== Beta-H globin (HBE1) in Gallus gallus ==

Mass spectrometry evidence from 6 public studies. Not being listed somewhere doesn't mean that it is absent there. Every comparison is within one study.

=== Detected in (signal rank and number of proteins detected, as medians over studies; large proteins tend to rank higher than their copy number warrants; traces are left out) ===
blood plasma  #53 of 660 (1 study)
liver  #240 of 3300 (2 studies, 100 to 380)
brain  #440 of 6300 (1 study)
skeletal muscle  #350 of 1000 (1 study)
bursa of Fabricius (Gallus gallus with Reticuloendotheliosis virus)  #940 of 5600 (1 study)

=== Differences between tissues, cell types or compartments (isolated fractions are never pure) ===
migrasomes (collagen) vs cell body — Gallus gallus embryo cells — 1.3x higher (n=3)